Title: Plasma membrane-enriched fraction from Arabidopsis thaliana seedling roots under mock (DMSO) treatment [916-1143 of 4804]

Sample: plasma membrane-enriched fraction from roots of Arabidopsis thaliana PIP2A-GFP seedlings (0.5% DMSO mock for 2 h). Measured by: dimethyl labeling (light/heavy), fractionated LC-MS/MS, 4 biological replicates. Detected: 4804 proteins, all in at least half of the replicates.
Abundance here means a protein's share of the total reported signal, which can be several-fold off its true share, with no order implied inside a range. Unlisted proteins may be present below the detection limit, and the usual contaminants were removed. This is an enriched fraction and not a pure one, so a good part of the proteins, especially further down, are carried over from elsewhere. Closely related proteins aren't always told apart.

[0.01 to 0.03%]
Gene	Protein name
AATP2	ADP,ATP carrier protein 2, chloroplastic
ADT6	Arogenate dehydratase/prephenate dehydratase 6, chloroplastic
AGM1	Arabinogalactan O-methyltransferase 1
ALA2	Phospholipid-transporting ATPase 2
ALA3	Phospholipid-transporting ATPase 3
ALA4	Probable phospholipid-transporting ATPase 4
ALDH3H1	Aldehyde dehydrogenase family 3 member H1
ANN2	Annexin D2
APF1	Aspartyl protease family protein 1
APY1	Apyrase 1
APY2	Apyrase 2
ARP2	Large ribosomal subunit protein uL3y
At1g06720	P-loop containing nucleoside triphosphate hydrolases superfamily protein
At1g08160	Uncharacterized protein At1g08160
At1g10850	Leucine-rich repeat protein kinase family protein
At1g22410	Class-II DAHP synthetase family protein
At1g26450	Carbohydrate-binding X8 domain-containing protein
At1g28510	Optic atrophy 3 protein (OPA3)
At1g30230	Elongation factor 1-delta 1
At1g50920	Nucleolar GTP-binding protein 1
At1g63810	Nucleolar protein
At1g66250	Glucan endo-1,3-beta-glucosidase 2
At2g28430	unknown protein
At2g31390	Probable fructokinase-1
At2g39530	CASP-like protein 4D1
At2g44640	FUNCTIONS IN: molecular_function unknown
At2g44710	RNA-binding (RRM/RBD/RNP motifs) family protein
AT3G01930	Major facilitator superfamily protein
At3g02740	Eukaryotic aspartyl protease family protein
AT3G18035.1	winged-helix DNA-binding transcription factor family protein
AT3G27930	unknown protein
At3g44150	unknown protein
At3g47520	Malate dehydrogenase, chloroplastic
At3g51010	unknown protein
At3g51050	FG-GAP repeat-containing protein
At3g52640/At3g52650	Nicastrin
AT3G53990.1	Adenine nucleotide alpha hydrolases-like superfamily protein
AT3G55220.1	Cleavage and polyadenylation specificity factor (CPSF) A subunit protein
At4g04940	transducin family protein / WD-40 repeat family protein
At4g27720.1	Major facilitator superfamily protein
At4g34450	Coatomer subunit gamma
At4g37820	unknown protein
At5g06360	Ribosomal protein S8e family protein
At5g10290	Probable LRR receptor-like serine/threonine-protein kinase At5g10290
AT5G15320	unknown protein
At5g16040	Regulator of chromosome condensation (RCC1) family protein
At5g17010	D-xylose-proton symporter-like 2
At5g20660	Zn-dependent exopeptidases superfamily protein
At5g28740	Tetratricopeptide repeat (TPR)-like superfamily protein
At5g39970	catalytics
At5g46900	Bifunctional inhibitor/lipid-transfer protein/seed storage 2S albumin superfamily protein
At5g48380	Probably inactive leucine-rich repeat receptor-like protein kinase At5g48380
At5g57120	FUNCTIONS IN: molecular_function unknown
At5g58300	Probable inactive receptor kinase At5g58300
At5g60530	late embryogenesis abundant protein-related / LEA protein-related
At5g61820	FUNCTIONS IN: molecular_function unknown
At5g61970	signal recognition particle-related / SRP-related
ATR1	NADPH--cytochrome P450 reductase 1
BET11	Bet1-like SNARE 1-1
BETAB-AD	Beta-adaptin-like protein B
BFRUCT3	Acid beta-fructofuranosidase 3, vacuolar
BGLU18	Beta-D-glucopyranosyl abscisate beta-glucosidase
BIP1	Heat shock 70 kDa protein BIP1
BRIX1-2	Ribosome biogenesis protein BRX1 homolog 2
BSK5	Serine/threonine-protein kinase BSK5
CBSDUF1	DUF21 domain-containing protein At4g14240
CLC-B	Chloride channel protein CLC-b
CML13	Probable calcium-binding protein CML13
COB	Protein COBRA
COR47	Dehydrin COR47
COX15	Heme A synthase COX15
CYP71B6	Cytochrome P450 71B6
CYTB5-C	Cytochrome B5 isoform C
DRP1E	Phragmoplastin DRP1E
DRP3B	Dynamin-related protein 3B
ECH	Golgi apparatus membrane protein-like protein ECHIDNA
ECR	Very-long-chain enoyl-CoA reductase
ENODL15	Early nodulin-like protein 15
FAX1	Protein FATTY ACID EXPORT 1, chloroplastic
FMT	Clustered mitochondria protein
FTSH11	ATP-dependent zinc metalloprotease FTSH 11, chloroplastic/mitochondrial
GB1	Guanine nucleotide-binding protein subunit beta
GDI2	Guanosine nucleotide diphosphate dissociation inhibitor 2
GLCAT14A	Beta-glucuronosyltransferase GlcAT14A
GMII	Alpha-mannosidase 2
GRF4	14-3-3-like protein GF14 phi
GRF5	14-3-3-like protein GF14 upsilon
GUX3	Putative UDP-glucuronate:xylan alpha-glucuronosyltransferase 3
HCC1	Protein SCO1 homolog 1, mitochondrial
HPAT2	Hydroxyproline O-arabinosyltransferase 2
HSP70-10	Heat shock 70 kDa protein 10, mitochondrial
HSP70-14	Heat shock 70 kDa protein 14
HSP70-4	Heat shock 70 kDa protein 4
IAR4	Pyruvate dehydrogenase E1 component subunit alpha-2, mitochondrial
JAL41	Jacalin-related lectin 41
JAL8	Jacalin-related lectin 8
KAT3	Potassium channel KAT3
LHCB3	Chlorophyll a-b binding protein 3, chloroplastic
MEB1	Membrane protein of ER body 1
MLP34	MLP-like protein 34
MTPA2	Metal tolerance protein A2
NPF8.1	Protein NRT1/ PTR FAMILY 8.1
NPSN13	Novel plant SNARE 13
NUP155	Nuclear pore complex protein NUP155
OMT1	Flavone 3'-O-methyltransferase 1
P4H2	Prolyl 4-hydroxylase 2
PAT07	Probable protein S-acyltransferase 7
PAT24	Protein S-acyltransferase 24
PDH2	Pyruvate dehydrogenase E1 component subunit beta-1, mitochondrial
PDIL5-2	Protein disulfide-isomerase 5-2
PDR2	Probable manganese-transporting ATPase PDR2
PES	Pescadillo homolog
PGIP1	Polygalacturonase inhibitor 1
PIN7	Auxin efflux carrier component 7
PME1	Pectinesterase 1
PME3	Pectinesterase/pectinesterase inhibitor 3
PP2A4	Serine/threonine-protein phosphatase PP2A-4 catalytic subunit
PPA1/PPA5	Soluble inorganic pyrophosphatase 1
PPC3-1.2	Probable protein phosphatase 2C 20
psaA	Photosystem I P700 chlorophyll a apoprotein A1
psbE	Cytochrome b559 subunit alpha
PUMP5	Mitochondrial uncoupling protein 5
PVA12	Vesicle-associated protein 1-2
PVA41	Vesicle-associated protein 4-1
QCR6-1	Cytochrome b-c1 complex subunit 6-1, mitochondrial
QSOX2	Sulfhydryl oxidase 2
RABA1E	Ras-related protein RABA1e
RABA4B	Ras-related protein RABA4b
RABF1	Ras-related protein RABF1
RABG3D	Ras-related protein RABG3d
RAE1	Protein RAE1
RANGAP1	RAN GTPase-activating protein 1
RHIP1	RGS1-HXK1-interacting protein 1
RIDA	Reactive Intermediate Deaminase A, chloroplastic
RIN4	RPM1-interacting protein 4
RLP51	Receptor-like protein 51
RPL37C/RPL37B/RPL37A	Large ribosomal subunit protein eL37x
RPP1A	Large ribosomal subunit protein P1w
RPS10A/RPS10C	Small ribosomal subunit protein eS10z
RPS10B	Small ribosomal subunit protein eS10y
RPS14C	Small ribosomal subunit protein uS11x
RTNLB1	Reticulon-like protein B1
SBT1.8	Subtilisin-like protease SBT1.8
SFR2	Galactolipid galactosyltransferase SFR2, chloroplastic
STP7	Sugar transport protein 7
TADA	tRNA(adenine(34)) deaminase, chloroplastic
TBL16	Protein trichome birefringence-like 16
TGD2	Protein TRIGALACTOSYLDIACYLGLYCEROL 2, chloroplastic
TIF3A1	Eukaryotic translation initiation factor 3 subunit A
TIP3-2/TIP3-1	Probable aquaporin TIP3-2
TMN6	Transmembrane 9 superfamily member 6
TOC132	Translocase of chloroplast 132, chloroplastic
TOM2A	Tobamovirus multiplication protein 2A
TTM1	Inorganic pyrophosphatase TTM1
TUBB4	Tubulin beta-4 chain
TUBB6	Tubulin beta-6 chain
U2A'	U2 small nuclear ribonucleoprotein A'
VAMP713	Vesicle-associated membrane protein 713
VPS32.1	Vacuolar protein sorting-associated protein 32 homolog 1
VPS45	Vacuolar protein sorting-associated protein 45 homolog

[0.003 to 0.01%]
Id	Description
AAE3	Oxalate--CoA ligase
ALPHA-ADR	AP-2 complex subunit alpha-1
At1g10580	Transducin/WD40 repeat-like superfamily protein
At1g14950	Polyketide cyclase/dehydrase and lipid transport superfamily protein
At1g19430	Probable methyltransferase PMT28
At1g30700	Berberine bridge enzyme-like 8
AT1G45688.1	unknown protein
At1g52740/H2AV/At2g38810	Probable histone H2A variant 3
AT1G65270	unknown protein
At1g78850/At1g78860	EP1-like glycoprotein 3
At2g01630	Glucan endo-1,3-beta-glucosidase 3
At2g04940	scramblase-related
At2g20420	Succinate--CoA ligase [ADP-forming] subunit beta, mitochondrial
At2g36580	Pyruvate kinase family protein
AT2G37970.1	SOUL heme-binding family protein
At2g38000	chaperone protein dnaJ-related
At3g24670	Probable pectate lyase 10
At3g47200	UPF0481 protein At3g47200
AT3G54200.1	Late embryogenesis abundant (LEA) hydroxyproline-rich glycoprotein family
At3g55410	2-oxoglutarate dehydrogenase, E1 component
At4g02290	Endoglucanase 17
AT4G12510	Bifunctional inhibitor/lipid-transfer protein/seed storage 2S albumin superfamily protein
AT4G18070	unknown protein
AT4G21660	proline-rich spliceosome-associated (PSP) family protein
AT4G30330	Small nuclear ribonucleoprotein family protein
AT5G06260.1	TLD-domain containing nucleolar protein
At5g27760	Hypoxia-responsive family protein
At5g42570	B-cell receptor-associated 31-like
AT5G44500	Small nuclear ribonucleoprotein family protein
AT5G56350.1	Pyruvate kinase family protein
At5g58100	unknown protein
ATJ3	Chaperone protein dnaJ 3
ATL48	RING-H2 finger protein ATL48
CCT8	T-complex protein 1 subunit theta
CPK8	Calcium-dependent protein kinase 8
CRT1	Calreticulin-1
CYP21-1	Peptidyl-prolyl cis-trans isomerase CYP21-1
CYP82C4	Xanthotoxin 5-hydroxylase CYP82C4
FAD-OXR	Berberine bridge enzyme-like 22
LPD1	Dihydrolipoyl dehydrogenase 1, chloroplastic
OM64	Outer envelope protein 64, mitochondrial
PAB4	Polyadenylate-binding protein 4
PEPR1	Leucine-rich repeat receptor-like protein kinase PEPR1
PER35	Peroxidase 35
PEX11C	Peroxisomal membrane protein 11C
POP2	Gamma-aminobutyrate transaminase POP2, mitochondrial
POT13	Potassium transporter 13
PPC1	Phosphoenolpyruvate carboxylase 1
RD19A	Cysteine protease RD19A
RH11	DEAD-box ATP-dependent RNA helicase 11
RH8	DEAD-box ATP-dependent RNA helicase 8
RHD3	Protein ROOT HAIR DEFECTIVE 3
RPL14A	Large ribosomal subunit protein eL14z
RPL22B	Large ribosomal subunit protein eL22z
RPL35AB	Large ribosomal subunit protein eL33z
RPN1A	26S proteasome non-ATPase regulatory subunit 2 homolog A
RPP1C	Large ribosomal subunit protein P1y
RPS20B	Small ribosomal subunit protein uS10y
RPT5A/RPT5B	26S proteasome regulatory subunit 6A homolog A
SDH1-1	Succinate dehydrogenase [ubiquinone] flavoprotein subunit 1, mitochondrial
SEC221	25.3 kDa vesicle transport protein SEC22-1
SKIP	SNW/SKI-interacting protein
STP13	Sugar transport protein 13
STT3B	Dolichyl-diphosphooligosaccharide--protein glycosyltransferase subunit STT3B
TIF3E1	Eukaryotic translation initiation factor 3 subunit E
TOM6	Mitochondrial import receptor subunit TOM6 homolog
VSR1	Vacuolar-sorting receptor 1
YSL6	Probable metal-nicotianamine transporter YSL6